**Probable dipeptidyl peptidase 3 (YOL057W), Saccharomyces cerevisiae**

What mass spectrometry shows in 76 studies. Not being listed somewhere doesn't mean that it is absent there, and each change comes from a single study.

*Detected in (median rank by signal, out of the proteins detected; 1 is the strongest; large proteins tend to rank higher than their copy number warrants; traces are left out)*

- meiotic cells	#440 of 2600 (1 study)
- cultured cells	#960 of 3200 (72 studies, middle half 860 to 1100)
- colonies	#1300 of 2500 (1 study)

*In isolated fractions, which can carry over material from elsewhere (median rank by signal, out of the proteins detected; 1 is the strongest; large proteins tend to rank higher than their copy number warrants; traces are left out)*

- cultured cells, soluble fraction	#600 of 2700 (2 studies, 400 to 790)
- cultured cells, cytosol	#720 of 2600 (1 study)

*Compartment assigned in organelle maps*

- cytosol	yeast cells

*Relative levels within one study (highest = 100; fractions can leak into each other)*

- fractions of cultured cells: whole 100, crude membranes 22, carbonate-washed membranes 17, ER membranes, Rtn1 immunoisolation 3
- fractions of cultured cells: cytosol 100, 3,000 g pellet 21, 6,000 g pellet 18, 1,000 g pellet 16, down to 24,000 g pellet 11

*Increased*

- tunicamycin (4 h) vs untreated — wild-type Saccharomyces cerevisiae cells grown in SCD medium — 1.9x (n=4)
- tunicamycin (4 h) vs untreated, in rpn4 deletion cells — wild-type Saccharomyces cerevisiae cells grown in SCD medium — 1.6x (n=4)
- 46 °C for 30 min vs 25 °C — soluble fraction of Saccharomyces cerevisiae cultures — 1.7x (n=3)
- nitrogen limitation (C/N 50) vs carbon limitation — Saccharomyces cerevisiae chemostat cultures at dilution rate 0.2 per hour — 1.6x (n=2)
- nitrogen limitation (C/N 115) vs carbon limitation — Saccharomyces cerevisiae chemostat cultures at dilution rate 0.2 per hour — 1.9x (n=2)
- Zeocin vs untreated, in wild-type cells — chromatin fraction of alpha-factor G1-arrested Saccharomyces cerevisiae cells — 1.4x (n=3)
- 42 °C for 60 min vs 25 °C, Hsf1-depleted Msn2/4-deleted cells — Saccharomyces cerevisiae cells — 6.6x (n=3)
- 37 °C for 60 min vs 25 °C, Hsf1-depleted Msn2/4-deleted cells — Saccharomyces cerevisiae cells — 16x (n=3)
- Hsf1 depletion with Msn2/Msn4 deletion vs wild type, at 37 °C for 60 min — Saccharomyces cerevisiae cells — 22x (n=3)
- Hsf1 depletion with Msn2/Msn4 deletion vs control strain, at 37 °C for 30 min — Saccharomyces cerevisiae anchor-away strain cells — 3.7x (n=3)
- 10 h vs 0 h in sporulation medium — diploid SK1 budding yeast cells — 1.6x (n=3)
- desiccated and rehydrated soluble fraction vs total lysate — clarified lysate of Saccharomyces cerevisiae BY4742 cells from log-phase culture — 1.6x (n=3)
- 8 mM DTT (2 h) vs untreated — whole-cell homogenate of Saccharomyces cerevisiae (strain SSY122) cells grown in SCD medium — 1.9x (n=3)
- 2 ug/ml tunicamycin (3 h) vs untreated — whole-cell homogenate of Saccharomyces cerevisiae (strain SSY122) cells grown in SCD medium — 1.5x (n=3)
- prior heat shock vs no heat shock, 1 h glucose starvation — haploid Saccharomyces cerevisiae cells grown in SCD medium — 1.7x (n=4)

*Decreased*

- 0.45 mM H2O2 (15 min) vs untreated, monosome fraction — sucrose gradient fractions of formaldehyde-crosslinked cytoplasmic extracts from Saccharomyces cerevisiae BY4741 cells — 2.5x (n=4)